Title: A0A287NN26 (Alanine--tRNA ligase) in Hordeum vulgare

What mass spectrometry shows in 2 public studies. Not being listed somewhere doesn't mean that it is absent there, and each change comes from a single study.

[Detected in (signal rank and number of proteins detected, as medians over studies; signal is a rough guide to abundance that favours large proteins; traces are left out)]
• root tip | rank 580 of 3900 (1 study)
• root | rank 420 of 1900 (1 study)
• shoot | rank 460 of 1800 (1 study)

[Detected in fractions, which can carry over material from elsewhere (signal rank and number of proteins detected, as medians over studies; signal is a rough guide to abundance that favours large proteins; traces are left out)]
• root tip, chromosome-depleted fraction | rank 310 of 4200 (1 study)
• root tip, chromosomes | rank 440 of 3400 (1 study)